Title: BP0169, Exported protein, Bordetella pertussis

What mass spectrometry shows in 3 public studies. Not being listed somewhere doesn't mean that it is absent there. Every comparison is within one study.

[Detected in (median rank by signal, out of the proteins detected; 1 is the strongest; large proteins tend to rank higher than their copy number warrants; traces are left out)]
cultured cells — no. 430 of 1500 (3 studies, 210 to 770)

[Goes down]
Bordetella pertussis Tohama I cultured in Steiner-Scholte medium | hfq deletion vs wild type, both in iron-replete medium | 2.8x (n=4)
Bordetella pertussis Tohama I cultured in Steiner-Scholte medium | hfq deletion vs wild type, both in iron-depleted medium | 1.6x (n=4)
Bordetella pertussis Tohama I cultured in Steiner-Scholte medium | iron-depleted vs iron-replete medium, wild type | 2x (n=4)